**Os03g0278400 protein (Os03g0278400), Oryza sativa**

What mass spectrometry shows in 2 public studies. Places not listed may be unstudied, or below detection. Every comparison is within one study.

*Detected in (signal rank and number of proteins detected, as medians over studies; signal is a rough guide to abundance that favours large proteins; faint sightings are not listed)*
- leaf [#2000 of 7700 (2 studies, 1600 to 2300)]
- seed [#3200 of 6000 (1 study)]

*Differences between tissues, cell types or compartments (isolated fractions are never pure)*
- seed vs leaf, in Oryza sativa: 1.7-fold lower (n=3)